Solute carrier family 25 member 3 (SLC25A3), Macaca mulatta

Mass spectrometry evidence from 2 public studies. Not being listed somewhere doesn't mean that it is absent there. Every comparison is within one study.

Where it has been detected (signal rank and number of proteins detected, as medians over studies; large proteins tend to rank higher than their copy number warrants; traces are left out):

- heart | rank 32 of 3300 (1 study)
- kidney | rank 61 of 5900 (1 study)
- supramarginal gyrus | rank 74 of 6200 (1 study)
- adrenal gland | rank 87 of 7100 (1 study)
- hypothalamus | rank 100 of 6100 (1 study)
- superior temporal gyrus | rank 120 of 6000 (1 study)
- hippocampus | rank 120 of 5800 (1 study)
- ileocecum | rank 130 of 5300 (1 study)
- stomach | rank 150 of 6600 (1 study)
- cecum | rank 160 of 6500 (1 study)
- duodenum | rank 170 of 5900 (1 study)
- skeletal muscle | rank 110 of 2000 (1 study)
- primary visual cortex | rank 84 of 1200 (1 study)
- pancreas | rank 180 of 5300 (1 study)
- pituitary gland | rank 210 of 7200 (1 study)
- frontal pole | rank 190 of 6000 (1 study)
- entorhinal cortex | rank 94 of 1300 (1 study)
- thymus | rank 230 of 6800 (1 study)
- facial skin | rank 170 of 3400 (1 study)
- ovary | rank 200 of 4400 (1 study)
- liver | rank 230 of 4900 (1 study)
- fallopian tube | rank 280 of 6400 (1 study)
- skin of back | rank 280 of 5300 (1 study)
- aortic arch | rank 270 of 4800 (1 study)
- dorsolateral prefrontal cortex | rank 150 of 1100 (1 study)
- carotid artery | rank 320 of 4500 (1 study)
- femoral vein | rank 310 of 3300 (1 study)
- spleen | rank 440 of 6400 (1 study)
- femoral artery | rank 340 of 3500 (1 study)
- thyroid gland | rank 440 of 5000 (1 study)
- lung | rank 820 of 6200 (1 study)
- uterus | rank 1300 of 4800 (1 study)